Title: Irf2 (Interferon regulatory factor 2), Mus musculus

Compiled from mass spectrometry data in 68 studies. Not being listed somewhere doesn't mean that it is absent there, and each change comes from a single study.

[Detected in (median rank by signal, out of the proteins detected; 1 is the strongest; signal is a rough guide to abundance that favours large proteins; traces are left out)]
- bone marrow inflammatory monocytes	#1300 of 6700 (1 study)
- B cells	#2500 of 6800 (2 studies)
- Th17 cells	#2600 of 6000 (1 study)
- microglia	#3000 of 7000 (5 studies, 2100 to 5000)
- Th2 cells	#3000 of 7100 (1 study)
- lymph node T cells	#3100 of 7000 (1 study)
- colon epithelial cells	#3500 of 7700 (1 study)
- retina	#3200 of 6100 (2 studies, 1200 to 5100)
- mIMCD3 cells	#3000 of 5500 (1 study)
- thymus	#3600 of 7900 (2 studies, 2800 to 4400)
- activated splenocytes	#2900 of 5000 (1 study)
- spleen	#3700 of 8100 (5 studies, 2800 to 5400)
- BMA3.1A7 cells	#3100 of 5500 (1 study)
- liver-recruited macrophages	#2800 of 4600 (1 study)
- MIN6 cells	#3900 of 8300 (1 study)
- spleen B cells	#3300 of 5900 (2 studies, 2600 to 4100)
- RAW264.7 cells	#3500 of 6200 (1 study)
- spinal cord stem cell cultures	#3900 of 7700 (1 study)
- glomerulus	#3900 of 7400 (2 studies, 2000 to 5700)
- J774A.1 cells	#3500 of 5900 (1 study)
- activated B cells	#4000 of 7800 (2 studies, 3300 to 4700)
- Neuro-2a cells	#3900 of 7200 (2 studies, 3900 to 4000)
- CD4+ T cells	#3900 of 7100 (6 studies, 2700 to 4900)
- blood myeloid cells	#3600 of 6000 (1 study)
- bone marrow-derived macrophages	#3700 of 6200 (3 studies, 3600 to 4800)
- CD8+ T cells	#4000 of 7100 (7 studies, 2500 to 4700)
- T cells	#4200 of 7400 (1 study)
- MutuDC cells	#4200 of 6400 (1 study)
- hematopoietic progenitor cells	#4300 of 6600 (1 study)
- liver	#4400 of 6600 (1 study)
- intestinal epithelial cells	#4700 of 7300 (1 study)
- femur	#4300 of 6200 (1 study)
- forearm bone	#4400 of 6400 (1 study)
- lung	#5100 of 8500 (2 studies, 5000 to 5300)
- IMG microglial cells	#4900 of 7300 (1 study)
- hepatoma cells	#5300 of 8600 (1 study)
- B16-F10 cells	#5000 of 7400 (1 study)
- blood progenitor cells	#5400 of 8300 (1 study)
- spinal cord macrophages	#5500 of 8400 (1 study)
- glomeruli	#6000 of 9700 (1 study)
- kidney glomerulus	#5800 of 8800 (1 study)

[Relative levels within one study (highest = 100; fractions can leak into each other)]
- microglia 100, BV-2 cells 6, cultured microglia 4
- fractions of neural stem cells: nucleus 100, whole 15

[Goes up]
- splenic follicular B cells from mice, sorted and activated in culture with anti-IgM and IL-4 for 24 h | Myc knockout vs control | 1.9x (n=3)
- intestinal epithelial cells isolated from the colon of mice | wild-type Citrobacter rodentium infection vs uninfected | 1.5x (n=2)
- liver of mice | treadmill exercise training vs sedentary, both on a high-fat diet | 1.6x (n=8)
- in vitro polarised CD4+ T cells from spleen and lymph nodes of mice | HDAC1 knockout vs wild type, under classical Th2 polarisation | 1.9x (n=4)
- in vitro polarised CD4+ T cells from spleen and lymph nodes of mice | HDAC1 knockout vs wild type, under pathogenic Th2 polarisation | 1.9x (n=3)

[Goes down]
- primary B cells from mouse lymph nodes, activated in culture | LPS + IL-4 stimulation vs naive | 3.7x (n=3)
- primary B cells from mouse lymph nodes | activated vs naive | 23x (n=3)
- CD19+ B cells sorted from lymph nodes of adult C57BL/6 mice | LPS and IL-4 (24 h) vs naive | 2.1x (n=3)
- B cells purified from lymph nodes of adult C57BL/6 mice | anti-CD40 (40 h) vs naive | 2.2x (n=3)
- B cells purified from lymph nodes of adult C57BL/6 mice | anti-CD40 + IL-4 (40 h) vs naive | 2x (n=3)
- B cells purified from lymph nodes of adult C57BL/6 mice | anti-IgM (40 h) vs naive | 3.6x (n=3)
- B cells purified from lymph nodes of adult C57BL/6 mice | anti-IgM + anti-CD40 (40 h) vs naive | 4.3x (n=3); this study has 2 more such comparisons
- primary CD4+ T cells from mice transduced with an empty vector | CD3/CD28 activation for 24 h vs non-stimulated, empty vector | 1.5x (n=4)
- CD8+ T cells from wild-type mice | CD3/CD28 stimulation for 48 h vs not stimulated, Foxk1 knockout | 1.5x (n=4)
- mouse EPP2 pancreatic cancer cells with doxycycline-induced Cas9 | Elp3 knockout vs control, both with 50 nM rapamycin | 2.5x (n=5)
- mouse Hepa1-6 hepatoma cells | 6-AN/Cys@ZIF-8 (24 h) vs untreated | 2x (n=4)
- mouse RAW264.7 macrophage cell line | IFN-γ and LPS (24 h) vs untreated | 3.8x (n=3, technical repeats)

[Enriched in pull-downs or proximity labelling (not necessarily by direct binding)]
- DNA pull-downs from nuclear extracts of mouse 38B9 pre-B lymphoma cells | wild-type Emu enhancer bait vs Emu enhancer with reversed CORE sequence bait | 4.5x (n=6)

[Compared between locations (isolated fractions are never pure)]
- mouse neural stem cells | nucleus vs whole cell input | 6.6x higher (n=4)
- mouse neural stem cells | nucleus vs cytosol | quantified only in nucleus (n=4)